Title: Pde7b, 3',5'-cyclic-AMP phosphodiesterase 7B, Mus musculus

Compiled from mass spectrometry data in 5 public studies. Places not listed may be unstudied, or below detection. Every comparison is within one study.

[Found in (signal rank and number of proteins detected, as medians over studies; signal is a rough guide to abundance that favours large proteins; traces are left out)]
striatum — #4300 of 8800 (1 study)
brain — #4800 of 7700 (2 studies, 3700 to 6000)
brown adipose tissue — #5200 of 7900 (1 study)
thalamus — #5900 of 8800 (1 study)